Macaca fascicularis CIAPIN1 Anamorsin

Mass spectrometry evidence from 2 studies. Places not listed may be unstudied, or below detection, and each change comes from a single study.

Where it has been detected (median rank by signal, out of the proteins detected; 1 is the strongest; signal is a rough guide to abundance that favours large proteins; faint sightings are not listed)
- cerebral cortex — rank 790 of 5300 (1 study)
- spinal cord — rank 1300 of 5200 (1 study)

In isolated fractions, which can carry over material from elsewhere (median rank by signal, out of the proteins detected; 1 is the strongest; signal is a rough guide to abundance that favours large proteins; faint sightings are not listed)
- cerebral cortex, synaptosomes — rank 1900 of 7900 (1 study)